typA (Large ribosomal subunit assembly factor BipA), Staphylococcus aureus

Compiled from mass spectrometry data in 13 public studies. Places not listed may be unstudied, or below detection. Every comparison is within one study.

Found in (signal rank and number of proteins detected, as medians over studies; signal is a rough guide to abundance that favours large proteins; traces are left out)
- cultured cells | #240 of 1300 (10 studies, middle half 160 to 330)

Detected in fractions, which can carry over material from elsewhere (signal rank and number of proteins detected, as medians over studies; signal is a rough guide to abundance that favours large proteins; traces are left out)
- cultured cells, cell surface | #83 of 560 (1 study)
- cultured cells, cytoplasm | #99 of 730 (1 study)
- cultured cells, culture medium | #380 of 1400 (1 study)

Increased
- xdrA mutant vs wild type, mid-exponential phase (5 h) [secreted proteins (TCA-precipitated culture supernatant) of Staphylococcus aureus USA300 LAC grown in TSB for 5 h]: 3-fold (n=3)

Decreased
- 16 h vs 3 h of growth [cells of Staphylococcus aureus USA300 LAC grown in TSB]: 1.7-fold (n=4)
- 6 h vs 3 h of growth [secreted proteins from Staphylococcus aureus USA300 LAC cultures grown in TSB]: 3.6-fold (n=4)
- 16 h vs 3 h of growth [secreted proteins from Staphylococcus aureus USA300 LAC cultures grown in TSB]: 7.8-fold (n=4)
- cefazolin (16 µg/mL) vs untreated [Staphylococcus aureus USA300 JE2 cultures in BHI broth]: 1.6-fold (n=3)